**Orct Organic cation transporter protein, Drosophila melanogaster [Q9VCA2]**

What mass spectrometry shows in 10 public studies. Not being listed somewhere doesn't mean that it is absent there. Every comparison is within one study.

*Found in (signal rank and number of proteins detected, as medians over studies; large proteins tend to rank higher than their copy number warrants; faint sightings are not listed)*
S2R+ cells — #1600 of 4200 (1 study)
male accessory gland — #950 of 1500 (1 study)
flight muscle — #1200 of 2200 (1 study)
midgut — #1300 of 2400 (1 study)
prepupa — #3100 of 6900 (1 study)
head — #3200 of 5800 (2 studies, 2900 to 3500)

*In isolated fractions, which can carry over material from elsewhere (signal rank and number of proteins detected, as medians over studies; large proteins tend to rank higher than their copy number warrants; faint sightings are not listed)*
L2-4 cells, membranes — #950 of 3900 (1 study)

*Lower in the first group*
P. entomophila infection (16 h) vs uninfected [dissected guts of adult female Drosophila melanogaster]: 1.6x (n=5)
POLγ exonuclease-deficient mtDNA mutator vs tamas wild-type control [whole third instar Drosophila melanogaster larvae]: 2.5x (n=4)
Fl(2)d knockdown vs lacZ control knockdown [Drosophila S2R+ cells]: 1.5x (n=4)
Virilizer knockdown vs lacZ control knockdown [Drosophila S2R+ cells]: 1.5x (n=4)